Phosphosite changes in mouse Ba/F3 cells expressing juxtamembrane FLT3-ITD after 24 h of quizartinib [1-240 of 1443]

Ba/F3 is a mouse pro-B cell line that normally needs interleukin-3 to grow. Cells engineered to express FLT3 with an internal tandem duplication (ITD) in the juxtamembrane domain grow on the constitutive signal from this mutant receptor kinase. Quizartinib is a selective FLT3 tyrosine kinase inhibitor, and cells carrying the ITD at this position are sensitive to it and undergo apoptosis. Here the cells were given 20 nM quizartinib for 24 h and compared with untreated cells.

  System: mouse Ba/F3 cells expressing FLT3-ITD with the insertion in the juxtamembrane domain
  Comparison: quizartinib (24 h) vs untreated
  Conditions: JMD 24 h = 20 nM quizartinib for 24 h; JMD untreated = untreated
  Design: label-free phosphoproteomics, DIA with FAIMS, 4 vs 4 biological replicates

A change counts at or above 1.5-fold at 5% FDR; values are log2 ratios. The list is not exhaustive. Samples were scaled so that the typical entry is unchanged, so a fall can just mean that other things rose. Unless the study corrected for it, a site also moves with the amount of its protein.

Of 9289 phosphorylation sites tested, 590 were higher and 853 lower in “JMD 24 h” than in “JMD untreated”.

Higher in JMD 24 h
  Mcrip1 T23 [Q3UGS4]	+6.0
  Lmna S406 [P48678]	+3.4
  Hnrnpul2 S224 [Q00PI9]	+3.1
  Nfrkb S180 [Q6PIJ4]	+3.0
  Nfrkb S176 [Q6PIJ4]	+3.0
  Ppig S395 [A2AR02]	+2.8
  Tmpo S155 [Q61029]	+2.8
  Pdha1 S300 [P35486]	+2.7
  Itgb7 S796 [P26011]	+2.6
  Itgb7 S798 [P26011]	+2.6
  Hbp1 S135 [Q8R316]	+2.6
  Pdcd4 S94 [Q61823]	+2.6
  Pdha1 S232 [P35486]	+2.6
  Cdkn1b S10 [P46414]	+2.4
  Srrm2 S911 [Q8BTI8]	+2.4
  Mier1 S371 [Q5UAK0]	+2.4
  Ptbp1 S457 [P17225]	+2.4
  Cap1 S309 [P40124]	+2.4
  H2ax S140 [P27661]	+2.3
  Inpp5d S246 [Q9ES52]	+2.3
  Hp1bp3 T85 [Q3TEA8]	+2.3
  Hdgfl2 S199 [Q3UMU9]	+2.2
  Srrm2 S905 [Q8BTI8]	+2.2
  Rnf169 S309 [E9Q7F2]	+2.2
  Ncl S577 [P09405]	+2.1
  H1-0 S92 [P10922]	+2.1
  Gata1 S128 [P17679]	+2.1
  Mdm1 S556 [Q9D067]	+2.1
  Add1 S586 [Q9QYC0]	+2.1
  Stk26 S304 [Q99JT2]	+2.1
  Rbl2 S37 [Q64700]	+2.1
  Hnrnpa1 S95 [P49312]	+2.0
  Fyn S25 [P39688]	+2.0
  Gse1 S84 [Q3U3C9]	+2.0
  Add3 S585 [Q9QYB5]	+2.0
  Mier1 S368 [Q5UAK0]	+2.0
  Aff1 S760 [O88573]	+2.0
  Iws1 S250 [Q8C1D8]	+2.0
  Inpp5d S260 [Q9ES52]	+1.9
  Aff1 S197 [O88573]	+1.9
  Aff1 S183 [O88573]	+1.9
  Mepce S307 [Q8K3A9]	+1.9
  Tmpo S157 [Q61029]	+1.9
  Psen1 S371 [P49769]	+1.9
  Nfic S192 [P70255]	+1.9
  Thrap3 S743 [Q569Z6]	+1.9
  Thrap3 S740 [Q569Z6]	+1.9
  Ssbp1 S67 [Q9CYR0]	+1.9
  Hnrnpa3 S116 [Q8BG05]	+1.8
  Rnf169 S361 [E9Q7F2]	+1.8
  Arhgap6 S669 [O54834]	+1.8
  Erbin S849 [Q80TH2]	+1.8
  Zfpm1 S805 [O35615]	+1.8
  Usp24 S2077 [B1AY13]	+1.8
  Nfic S305 [P70255]	+1.8
  Hp1bp3 S74 [Q3TEA8]	+1.8
  Mybbp1a S562 [Q7TPV4]	+1.8
  Raly S177 [Q64012]	+1.8
  Taf9 T159 [Q8VI33]	+1.8
  Hsp90aa1 S252 [P07901]	+1.7
  Smarce1 T363 [O54941]	+1.7
  Zfp362 S408 [B1ASA5]	+1.7
  Htatsf1 S613 [Q8BGC0]	+1.7
  Sltm S93 [Q8CH25]	+1.7
  Tmpo S167 [Q61029]	+1.7
  Nfam1 S241 [Q8R4V1]	+1.6
  Tcea1 S96 [P10711]	+1.6
  Lzts2 S311 [Q91YU6]	+1.6
  Pip5k1b S448 [P70181]	+1.6
  Dyrk1a S748 [Q61214]	+1.6
  Srsf11 S348 [F6RDI8]	+1.6
  Trim28 S501 [Q62318]	+1.6
  Rnf169 S630 [E9Q7F2]	+1.6
  Rarg S451 [P18911]	+1.6
  Rbl2 S942 [Q64700]	+1.6
  Aff1 S132 [O88573]	+1.6
  Pa2g4 T11 [P50580]	+1.6
  Cdk14 S24 [O35495]	+1.6
  Sp100 S314 [O35892]	+1.6
  Nbas S474 [E9Q411]	+1.6
  Hnrnpm S431 [Q9D0E1]	+1.5
  Znf280c S528 [Q6P3Y5]	+1.5
  Hemgn S463 [Q9ERZ0]	+1.5
  Rpl37 S96 [Q9D823]	+1.5
  Srsf5 S250 [O35326]	+1.5
  Smarca2 S592 [Q6DIC0]	+1.5
  Pgrmc2 S98 [Q80UU9]	+1.5
  Nbn T512 [Q9R207]	+1.5
  Zfp358 S528 [E9Q8M1]	+1.5
  Slc16a1 T462 [P53986]	+1.5
  Aff1 S191 [O88573]	+1.5
  Arhgap15 S72 [Q811M1]	+1.5
  Dock2 S587 [Q8C3J5]	+1.5
  Tmem154 S177 [Q8C4Q9]	+1.5
  Samsn1 S107 [P57725]	+1.5
  L1cam S1194 [P11627]	+1.5
  Trim47 S393 [Q8C0E3]	+1.5
  Alkbh5 S372 [Q3TSG4]	+1.5
  Q8K2W9 S226 Uncharacterized protein C14orf93 homolog	+1.5
  Anp32a/Anp32c T15 [O35381]	+1.5
  Mepce S24 [Q8K3A9]	+1.5
  Numb S636 [Q9QZS3]	+1.5
  Micall1 T311 [Q8BGT6]	+1.4
  Synj1 S1175 [Q8CHC4]	+1.4
  Hnrnpa2b1 S149 [O88569]	+1.4
  Akap11 S133 [E9Q774]	+1.4
  Arhgap6 T351 [O54834]	+1.4
  Hs1bp3 S3 [Q3TC93]	+1.4
  Rab37 T4 [Q9JKM7]	+1.4
  Ffar2 S297 [Q8VCK6]	+1.4
  Abraxas1 S355 [Q8BPZ8]	+1.4
  Plec T4037 [Q9QXS1]	+1.4
  Htatsf1 T688 [Q8BGC0]	+1.4
  Myef2 S16 [Q8C854]	+1.4
  Pnn S450 [O35691]	+1.4
  Foxk2 S415 [Q3UCQ1]	+1.4
  Numa1 S270 [E9Q7G0]	+1.4
  Rnf169 S279 [E9Q7F2]	+1.4
  Casp9 S341 [Q8C3Q9]	+1.4
  Pcyt1a S331 [P49586]	+1.4

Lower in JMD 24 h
  Ybx3 S328 [Q9JKB3]	-4.7
  Iws1 S306 [Q8C1D8]	-3.8
  Lbr S65 [Q3U9G9]	-3.7
  Ing5 S148 [Q9D8Y8]	-3.7
  Incenp T800 [Q9WU62]	-3.4
  Lmnb1/Lmnb2 S392 [P14733]	-3.4
  Ctps1 S571 [P70698]	-3.3
  Rcsd1 S246 [Q3UZA1]	-3.1
  Plekhg3 S1136 [Q4VAC9]	-3.0
  Prrc2c T1217 [Q3TLH4]	-3.0
  Phactr4 S145 [Q501J7]	-3.0
  Rcsd1 T243 [Q3UZA1]	-3.0
  Txlna S523 [Q6PAM1]	-2.8
  Incenp S454 [Q9WU62]	-2.7
  Cdc27 S365 [A2A6Q5]	-2.7
  Atxn2l S496 [Q7TQH0]	-2.7
  Phactr4 S148 [Q501J7]	-2.7
  Ssr1 S281 [Q9CY50]	-2.6
  Rasal3 S187 [Q8C2K5]	-2.6
  Rif1 S1540 [Q6PR54]	-2.6
  Sh3pxd2a S1029 [O89032]	-2.6
  Plekhg3 S1141 [Q4VAC9]	-2.5
  Incenp S796 [Q9WU62]	-2.5
  Lcp1 S5 [Q61233]	-2.5
  Fam117a S318 [Q7TNF9]	-2.5
  Tex2 S269 [Q6ZPJ0]	-2.4
  Sgta S307 [Q8BJU0]	-2.4
  Uhrf1 S91 [Q8VDF2]	-2.4
  Rasal3 S190 [Q8C2K5]	-2.4
  Incenp S799 [Q9WU62]	-2.4
  Prrc2c S102 [Q3TLH4]	-2.4
  Ubap2l S629 [Q80X50]	-2.4
  Tsc22d4 S271 [Q9EQN3]	-2.4
  Kif4 S802 [P33174]	-2.3
  Anapc1 S375 [P53995]	-2.3
  Rcsd1 T256 [Q3UZA1]	-2.3
  Clspn S65 and/or S67 [Q80YR7]	-2.3
  Tmc8 S658 [Q7TN58]	-2.3
  Atg2b S1741 [Q80XK6]	-2.3
  Sh3pxd2a S546 [O89032]	-2.2
  Zfp36l2 S438 [P23949]	-2.2
  Larp4 S592 [Q8BWW4]	-2.2
  Rcsd1 S105 [Q3UZA1]	-2.2
  Rps6ka3 T365 [P18654]	-2.2
  Zfyve16 S310 [Q80U44]	-2.2
  Ddx24 S92 [Q9ESV0]	-2.2
  Nab2 S171 [Q61127]	-2.2
  Pdcd11 S1470 [Q6NS46]	-2.2
  Nfil3 S210 [O08750]	-2.2
  Usp36 S75 [B1AQJ2]	-2.1
  Washc2 S832 [Q6PGL7]	-2.1
  Phf2 S1057 [Q9WTU0]	-2.1
  Tex2 S265 [Q6ZPJ0]	-2.1
  Rangap1 S430 [P46061]	-2.1
  Bicd2 S331 [Q921C5]	-2.1
  Usp36 S918 [B1AQJ2]	-2.1
  Gpn1 T340 [Q8VCE2]	-2.1
  Ncbp1 T21 [Q3UYV9]	-2.1
  Pcm1 S384 [Q9R0L6]	-2.1
  Ncapd2 S1320 [Q8K2Z4]	-2.1
  Spn T333 [P15702]	-2.1
  Dnajc2 S49 [P54103]	-2.1
  Ctps1 S575 [P70698]	-2.1
  Jmjd1c S135 [Q69ZK6]	-2.1
  Ube2o S893 [Q6ZPJ3]	-2.1
  Ddx24 S288 [Q9ESV0]	-2.1
  Acaca S29 [Q5SWU9]	-2.1
  Eif4b S422 [Q8BGD9]	-2.1
  Ranbp2 S954 [Q9ERU9]	-2.1
  Top2a S1388 [Q01320]	-2.1
  Nab2 S162 [Q61127]	-2.1
  Akirin2 S55 [B1AXD8]	-2.1
  Ccne2 S21 [Q9Z238]	-2.0
  Kif15 T1144 [Q6P9L6]	-2.0
  Rrm2 S20 [P11157]	-2.0
  Prrc2a S764 [Q7TSC1]	-2.0
  Eif3b S111 [Q8JZQ9]	-2.0
  Slc20a1 S269 [Q61609]	-2.0
  Sema4c S718 [Q64151]	-2.0
  Mrtfb S66 [P59759]	-2.0
  Numa1 S1974 [E9Q7G0]	-2.0
  Zmynd8 S400 [Q3UH28]	-2.0
  Zc3h11a T744 [Q6NZF1]	-2.0
  Plekhg3 S1129 [Q4VAC9]	-2.0
  Morc2a S737 [Q69ZX6]	-2.0
  Daxx T523 [O35613]	-2.0
  Cenpc T354 [P49452]	-2.0
  Upf3b S453 [Q3ULL6]	-2.0
  Pnn S96 [O35691]	-2.0
  Ranbp2 S2083 [Q9ERU9]	-2.0
  Zc3hc1 S409 [Q80YV2]	-1.9
  Junb T252 [P09450]	-1.9
  Dnmt1 S138 [P13864]	-1.9
  Ncbp1 S22 [Q3UYV9]	-1.9
  Lin9 S65 [Q8C735]	-1.9
  Nfil3 S285 [O08750]	-1.9
  Eif4b S425 [Q8BGD9]	-1.9
  Mapk3 T203 [Q63844]	-1.9
  Mybbp1a S1253 [Q7TPV4]	-1.9
  Znrf2 S141 and/or S147 [Q71FD5]	-1.9
  Mapk1 Y185 [P63085]	-1.9
  Rrm2 T33 [P11157]	-1.9
  Scrib S1284 [Q80U72]	-1.9
  Rasgrp2 S554 [Q9QUG9]	-1.9
  Rhbdf2 S293 [Q80WQ6]	-1.9
  Lmtk2 S781 [Q3TYD6]	-1.9
  Svil S241 [Q8K4L3]	-1.9
  Srpk2 S490 [O54781]	-1.9
  Atxn2l S109 [Q7TQH0]	-1.9
  Sin3a T284 [Q60520]	-1.9
  Dnajc2 S47 [P54103]	-1.9
  Fhod1 S527 [Q6P9Q4]	-1.8
  Parg S297 [O88622]	-1.8
  Cdca2 S296 [Q14B71]	-1.8
  Chd2 S1794 [E9PZM4]	-1.8
  Kif20b S1644 [Q80WE4]	-1.8
  Ythdc2 S1238 [B2RR83]	-1.8
  Rad18 S103 [Q9QXK2]	-1.8
  Iws1 S667 [Q8C1D8]	-1.8
  Nfil3 S286 [O08750]	-1.8

Several mitotic and proliferation-linked sites fall, including four Incenp sites and Cdc27 S365, while Cdkn1b (p27) S10 rises, which fits the G1 arrest these cells show after TKI treatment. The rise of H2ax S140, the mouse equivalent of the γH2AX site, likely reflects DNA damage and apoptosis in the treated cells.